# ARAF – Serine/threonine-protein kinase A-Raf, Sus scrofa

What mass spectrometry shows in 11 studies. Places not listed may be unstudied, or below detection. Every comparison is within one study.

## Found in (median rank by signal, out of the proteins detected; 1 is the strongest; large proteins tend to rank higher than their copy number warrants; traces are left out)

  lung | no. 2000 of 6100 (1 study)
  stomach pylorus | no. 1600 of 3000 (1 study)
  pancreas | no. 2400 of 6500 (2 studies, 2200 to 2600)
  longissimus dorsi muscle | no. 2300 of 5100 (1 study)
  skeletal muscle | no. 1900 of 3000 (1 study)
  endometrium | no. 3000 of 5100 (1 study)
  granulosa cells | no. 2700 of 4300 (1 study)
  caudate nucleus | no. 3200 of 5100 (1 study)
  left atrium | no. 3500 of 5200 (1 study)
  pancreatic ductal organoids | no. 4600 of 8300 (1 study)